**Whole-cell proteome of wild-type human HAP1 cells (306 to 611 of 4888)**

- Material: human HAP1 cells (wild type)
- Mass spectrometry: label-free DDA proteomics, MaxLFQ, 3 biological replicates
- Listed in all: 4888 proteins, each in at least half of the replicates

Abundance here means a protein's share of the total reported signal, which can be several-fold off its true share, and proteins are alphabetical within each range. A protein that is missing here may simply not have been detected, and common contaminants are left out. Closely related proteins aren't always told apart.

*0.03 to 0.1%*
symbol	protein id
AARS1	P49588
ACAT1	P24752
ACIN1	Q9UKV3
ACOT7	O00154
ACP1	P24666
ACTG1	P63261
ACTN4	O43707
ACTR2	P61160
ADH5	P11766
AK2	P54819
AKR1B1	P15121
ALDOC	P09972
ANP32B	Q92688
ANXA6	P08133
ARF4	P18085
ASNS	P08243
ATP5IF1	Q9UII2
ATP5PF	P18859
BANF1	O75531
CALU	O43852
CAND1	Q86VP6
CAP1	Q01518
CAPRIN1	Q14444
CAPZA1	P52907
CAPZB	P47756
CBS	P35520
CBX5	P45973
CDC37	Q16543
CLIC1	O00299
CLTA	P09496
CNBP	P62633
CNN3	Q15417
DARS1	P14868
DAZAP1	Q96EP5
DBI	P07108
DBN1	Q16643
DDAH1	O94760
DDB1	Q16531
DDT	P30046
DDX39A	O00148
DDX5	P17844
DEK	P35659
DHX15	O43143
DST	Q03001
DSTN	P60981
DUT	P33316
EEF1A2	Q05639
EFTUD2	Q15029
EIF1AX	P47813
EIF2S1	P05198
EIF2S3	P41091
EIF3A	Q14152
EIF3B	P55884
EIF3C	Q99613
EIF3E	P60228
EIF3G	O75821
EIF3H	O15372
EIF3I	Q13347
EIF3J	O75822
EIF3K	Q9UBQ5
EIF3L	Q9Y262
EIF3M	Q7L2H7
EIF4A3	P38919
EIF4B	P23588
EIF4E	P06730
EIF4H	Q15056
EIF6	P56537
ELAVL1	Q15717
ELOB	Q15370
ELOC	Q15369
ETFB	P38117
EWSR1	Q01844
FDPS	P14324
FH	P07954
FHL1	Q13642
FKBP1A	P62942
FKBP3	Q00688
FLNC	Q14315
G3BP2	Q9UN86
G6PD	P11413
GANAB	Q14697
GART	P22102
GDI1	P31150
GEMIN4	P57678
GNAS	P63092
GOT2	P00505
GSPT1	P15170
GSTO1	P78417
GTF2E1	P29083
H1-10	Q92522
H1-4	P10412
H3-7	Q5TEC6
HDAC2	Q92769
HDGF	P51858
HINT1	P49773
HMGB3	O15347
HMGN5	P82970
HNRNPA0	Q13151
HNRNPAB	Q99729
HNRNPH3	P31942
HNRNPR	O43390
HNRNPUL1	Q9BUJ2
HSPA4	P34932
HSPH1	Q92598
IDH1	O75874
IMPDH2	P12268
IPO7	O95373
JPT1	Q9UK76
KARS1	Q15046
KHDRBS1	Q07666
KPNA2	P52292
LMNA	P02545
LMNB2	Q03252
LRRC40	Q9H9A6
LUC7L2	Q9Y383
MAGOH	P61326
MAPRE1	Q15691
MARCKSL1	P49006
MARS1	P56192
MCM5	P33992
MCM6	Q14566
MDH1	P40925
MSN	P26038
MYH10	P35580
MYH9	P35579
MYL12B	O14950
NAP1L4	Q99733
NARS1	O43776
NEDD8	Q15843
NHLRC2	Q8NBF2
NKTR	P30414
NOLC1	Q14978
NUCKS1	Q9H1E3
NUDC	Q9Y266
NUTF2	P61970
OLA1	Q9NTK5
OTUB1	Q96FW1
PCMT1	P22061
PCNA	P12004
PCNP	Q8WW12
PDAP1	Q13442
PDCD5	O14737
PDIA4	P13667
PFDN2	Q9UHV9
PFKP	Q01813
PGD	P52209
PGLS	O95336
PHB1	P35232
PHB2	Q99623
PKLR	P30613
PLEC	Q15149
PLXNA3	P51805
POTEJ	P0CG39
PPA1	Q15181
PPP1CA	P62136
PPP2CA	P67775
PPP6R3	Q5H9R7
PRDX4	Q13162
PRKCSH	P14314
PRPF19	Q9UMS4
PRPS1	P60891
PSIP1	O75475
PSMA3	P25788
PSMA6	P60900
PSMB1	P20618
PSMB2	P49721
PSMB5	P28074
PSMB6	P28072
PSMC1	P62191
PSMD1	Q99460
PSMD2	Q13200
PSMD6	Q15008
PSMD8	P48556
PSME1	Q06323
RAB11B	Q15907
RAB14	P61106
RAB1B	Q9H0U4
RCN2	Q14257
RDX	P35241
RHOA	P61586
RPA1	P27694
RPL14	P50914
RPS21	P63220
RPS24	P62847
RSL1D1	O76021
RUVBL1	Q9Y265
RUVBL2	Q9Y230
SAFB	Q15424
SAP18	O00422
SAR1A	Q9NR31
SARNP	P82979
SARS1	P49591
SERPINH1	P50454
SF3A1	Q15459
SF3A3	Q12874
SF3B2	Q13435
SLC25A5	P05141
SNRNP70	P08621
SNRPF	P62306
SNRPN	P63162
SNU13	P55769
SOX2	P48431
SPTAN1	Q13813
SPTBN1	Q01082
SRI	P30626
SRP9	P49458
SRRM1	Q8IYB3
SSRP1	Q08945
STRAP	Q9Y3F4
SUB1	P53999
SUPT16H	Q9Y5B9
TAGLN2	P37802
TARS1	P26639
TBCD	Q9BTW9
TCOF1	Q13428
TMSB15A	P0CG34
TPD52L2	O43399
TRA2B	P62995
TRAP1	Q12931
TRERF1	Q96PN7
TSN	Q15631
TUBB2B	Q9BVA1
TUBB6	Q9BUF5
TUFM	P49411
TXNDC5	Q8NBS9
U2AF2	P26368
UBA2	Q9UBT2
UBE2I	P63279
UBE2V1	Q13404
VARS1	P26640
VCL	P18206
WDR1	O75083
XPO1	O14980
XRCC6	P12956
YARS1	P54577
YBX3	P16989
YWHAH	Q04917

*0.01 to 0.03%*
gene	protein id
ACLY	P53396
AGL	P35573
AHSA1	O95433
ANP32E	Q9BTT0
ATIC	P31939
ATP6V1A	P38606
BASP1	P80723
BCLAF1	Q9NYF8
BLMH	Q13867
BTF3L4	Q96K17
CALD1	Q05682
CBX1	P83916
CLIC4	Q9Y696
COPB1	P53618
CPSF6	Q16630
CSTB	P04080
DDX17	Q92841
DDX3X	O00571
DMD	P11532
DNAJA2	O60884
EBNA1BP2	Q99848
ECHS1	P30084
EIF3F	O00303
EIF4EBP1	Q13541
EIF4G1	Q04637
ESD	P10768
GNB1	P62873
GOT1	P17174
GSPT2	Q8IYD1
HADHA	P40939
HNRNPUL2	Q1KMD3
HPRT1	P00492
HYOU1	Q9Y4L1
LAP3	P28838
MACROH2A1	O75367
MAD2L1	Q13257
MAP2K1	Q02750
MAP4	P27816
MCM2	P49736
MCM3	P25205
MTPN	P58546
NCAPG	Q9BPX3
NUDT21	O43809
PABPN1	Q86U42
PGM2	Q96G03
PRPF8	Q6P2Q9
PSAP	P07602
PSMB4	P28070
PSMB7	Q99436
PSMD13	Q9UNM6
PSME2	Q9UL46
PUF60	Q9UHX1
RALY	Q9UKM9
SF1	Q15637
SMS	P52788
SND1	Q7KZF4
SNRNP200	O75643
SNRNP35	Q16560
SNRPA1	P09661
SRM	P19623
SRRM2	Q9UQ35
SRRT	Q9BXP5
SRSF9	Q13242
SUGT1	Q9Y2Z0
TFG	Q92734
THRAP3	Q9Y2W1
TPM1	P09493
TPR	P12270
UBFD1	O14562